**Danio rerio ckap5, Cytoskeleton-associated protein 5**

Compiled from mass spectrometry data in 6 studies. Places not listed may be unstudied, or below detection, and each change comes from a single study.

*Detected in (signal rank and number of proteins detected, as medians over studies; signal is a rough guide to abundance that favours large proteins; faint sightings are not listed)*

  larval trunk; no. 870 of 5700 (1 study)
  gastrointestinal tract; no. 610 of 1700 (1 study)
  embryo; no. 2300 of 5700 (2 studies, 650 to 3900)
  PAC2 cells; no. 2700 of 6400 (1 study)
  sperm; no. 3100 of 4700 (1 study)